Pseudomonas aeruginosa PA3312 Probable 3-hydroxyisobutyrate dehydrogenase [Q9HYT2]

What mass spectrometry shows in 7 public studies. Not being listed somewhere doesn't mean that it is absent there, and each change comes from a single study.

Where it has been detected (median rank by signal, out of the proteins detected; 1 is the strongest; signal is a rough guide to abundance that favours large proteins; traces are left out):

- cultured cells; no. 1800 of 3000 (6 studies, 930 to 2800)
- cultured cells (Pseudomonas aeruginosa with Pseudomonas phage phiKZ); no. 2000 of 3300 (1 study)

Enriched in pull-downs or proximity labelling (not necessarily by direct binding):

- heme probe IW28 vs DMSO, in probe-labelled, biotin-enriched proteins from Pseudomonas aeruginosa PAO1 cells: 2.1× (n=4)